## N-Carboxyethyl-gamma-aminobutyric acid

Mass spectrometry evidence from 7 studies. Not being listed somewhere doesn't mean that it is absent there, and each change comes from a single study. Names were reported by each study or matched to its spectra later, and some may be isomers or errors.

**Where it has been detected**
  jejunum lumen (Homo sapiens)	1 study
  urine (Homo sapiens)	1 study
  A549 cells (Homo sapiens)	1 study
  cecal contents (Mus musculus)	1 study
  cecal contents (Mus musculus with Eggerthella lenta)	1 study
  large intestine contents (Mus musculus)	1 study
  large intestine contents (Mus musculus with Eggerthella lenta)	1 study
  small intestine contents (Mus musculus)	1 study
  small intestine contents (Mus musculus with Eggerthella lenta)	1 study
  feces (Mus musculus)	1 study
  CD8+ T cells (Mus musculus)	1 study
  small intestine lumen (microbial community with Homo sapiens)	1 study
  stool (microbial community with Homo sapiens)	1 study

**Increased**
  human A549 lung cancer cells with doxycycline-inducible NRF2 shRNA and luciferase control | A-485 vs DMSO, both with doxycycline | 1.6x (n=4)
  feces of female C57BL/6J mice bearing subcutaneous tumors | high-cellulose purified diet with 8% inulin vs low-fiber purified diet, both with anti-PD-1 | 3.6x (n=6)

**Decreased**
  feces of female C57BL/6J mice bearing subcutaneous tumors | high-cellulose purified diet vs low-fiber purified diet, both with anti-PD-1 | 2.6x (n=6)